4-Allylphenol sulfate

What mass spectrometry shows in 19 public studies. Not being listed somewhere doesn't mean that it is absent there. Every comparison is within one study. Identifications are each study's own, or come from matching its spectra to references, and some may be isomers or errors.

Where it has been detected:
blood plasma (Homo sapiens) [10 studies]
blood serum (Homo sapiens) [4 studies]
blood serum (Mus musculus) [3 studies]
urine (Homo sapiens) [2 studies]
blood plasma (Mus musculus) [2 studies]
blood serum (Homo sapiens with Plasmodium falciparum) [1 study]
blood plasma (Mus musculus with Plasmodium chabaudi) [1 study]
blood plasma (Rattus norvegicus) [1 study]

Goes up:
ozone vs air exposure, both on normal drinking water — serum of adult male C57BL/6J mice — 2.1x (n=8)
antibiotic cocktail vs normal drinking water, both exposed to air — serum of adult male C57BL/6J mice — 1.9x (n=7)

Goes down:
obesity without neuropathy vs lean controls — blood plasma of obese adults vs blood plasma of lean adults without neuropathy — 1.7x (n=43)
obese with neuropathy vs lean controls — blood plasma of obese adults vs blood plasma of lean adults without neuropathy — 1.8x (n=43)
high-dose glucagon infusion 71 h vs before infusion — blood plasma of healthy adults with overweight or obesity — 2.2x (n=10)
4-day vegetarian diet vs habitual omnivorous diet — blood plasma of healthy omnivorous adult women — 2.1x (n=35)
current smokers vs never smokers — blood plasma of older adults from the COPDGene cohort — 1.6x (n=65)
melioidosis vs culture-negative suspected infection — blood plasma of adult patients hospitalized with suspected infection and control participants — 4.1x (n=22)
Plasmodium falciparum malaria vs before infection — serum of children — 1.9x (n=99)
Plasmodium falciparum infection vs non-infected — serum of children from Burkina Faso — 8x (n=53)